Chn2 (Beta-chimaerin) in Rattus norvegicus [Q03070]

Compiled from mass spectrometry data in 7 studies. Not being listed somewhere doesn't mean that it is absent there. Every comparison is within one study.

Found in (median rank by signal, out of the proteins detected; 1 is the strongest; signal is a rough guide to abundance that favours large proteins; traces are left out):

cerebellum molecular layer | rank 1200 of 5100 (1 study)
cerebellar white matter | rank 2800 of 4900 (1 study)
lateral septum | rank 2600 of 3800 (1 study)
liver | rank 3700 of 5600 (2 studies, 2800 to 4700)
neurointermediate lobe of pituitary | rank 4400 of 7400 (2 studies, 3900 to 4900)
frontal cortex | rank 4300 of 6700 (1 study)